Bos taurus RPL5, Large ribosomal subunit protein uL18

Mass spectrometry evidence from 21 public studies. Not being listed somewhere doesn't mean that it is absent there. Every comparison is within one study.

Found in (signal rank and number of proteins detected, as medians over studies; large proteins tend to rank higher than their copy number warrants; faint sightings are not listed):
* granulosa cells — no. 77 of 4100 (1 study)
* myoblasts — no. 120 of 4800 (1 study)
* cumulus cells — no. 180 of 2100 (1 study)
* submandibular gland — no. 230 of 3100 (1 study)
* liver — no. 110 of 720 (1 study)
* rumen wall — no. 110 of 560 (1 study)
* anterior pituitary — no. 290 of 3800 (1 study)
* endometrial epithelial cells — no. 190 of 1700 (1 study)
* testis — no. 390 of 4400 (1 study)
* rumen epithelium — no. 340 of 3000 (1 study)
* blastocyst — no. 340 of 2200 (2 studies, 220 to 460)
* arcuate nucleus — no. 530 of 4300 (1 study)
* kidney — no. 790 of 5200 (1 study)
* corpus luteum — no. 510 of 1700 (1 study)
* oocytes — no. 330 of 700 (2 studies, 190 to 470)
* 4-6 cell embryo — no. 740 of 1600 (1 study)
* milk somatic cells — no. 930 of 1500 (1 study)
* 8-12 cell embryo — no. 1000 of 1600 (1 study)

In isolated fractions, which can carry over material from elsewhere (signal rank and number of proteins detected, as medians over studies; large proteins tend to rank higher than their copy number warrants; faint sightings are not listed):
* uterine fluid, extracellular vesicles — no. 180 of 1600 (2 studies, 40 to 320)

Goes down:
* corpus luteum of German Fleckvieh dairy cows; estrous cycle day 8-12 vs day 5-7: 2-fold (n=8)
* primary bovine myoblast lines derived from skeletal muscle and expanded in culture; conventional differentiation medium vs undifferentiated myoblasts in myoblast medium: 1.7-fold (n=2)

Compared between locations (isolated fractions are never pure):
* insoluble fraction of lens cortex fiber cells from bovine lenses; outer cortex region 1 vs outer cortex region 2: 3.7-fold higher (n=4)
* soluble fraction of lens cortex fiber cells from bovine lenses; outer cortex region 1 vs outer cortex region 2: 2.9-fold higher (n=4)
* Bos taurus decellularized extracellular matrix; ovarian cortex vs ovarian medulla: 1.8-fold higher (n=10)